**Bos taurus Signal recognition particle subunit SRP72 (SRP72)**

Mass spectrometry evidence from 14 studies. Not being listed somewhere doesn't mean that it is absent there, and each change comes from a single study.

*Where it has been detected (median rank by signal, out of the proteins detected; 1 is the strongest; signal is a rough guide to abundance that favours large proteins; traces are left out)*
kidney; rank 910 of 5200 (1 study)
myoblasts; rank 890 of 4800 (1 study)
anterior pituitary; rank 820 of 3800 (1 study)
cumulus cells; rank 630 of 2100 (1 study)
arcuate nucleus; rank 1000 of 4300 (1 study)
MDBK cells (Bos taurus with Caprine alphaherpesvirus 1); rank 1000 of 3100 (1 study)
MDBK cells; rank 1100 of 3100 (1 study)
blastocyst; rank 960 of 2200 (2 studies, 750 to 1200)
submandibular gland; rank 1200 of 3100 (1 study)
rumen epithelium; rank 1300 of 3000 (1 study)
testis; rank 1600 of 4400 (1 study)
peripheral blood lymphocytes; rank 1200 of 1900 (1 study)
granulosa cells; rank 2300 of 4100 (1 study)

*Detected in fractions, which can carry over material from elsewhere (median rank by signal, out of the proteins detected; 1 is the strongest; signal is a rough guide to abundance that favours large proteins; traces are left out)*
uterine fluid, extracellular vesicles; rank 290 of 1200 (1 study)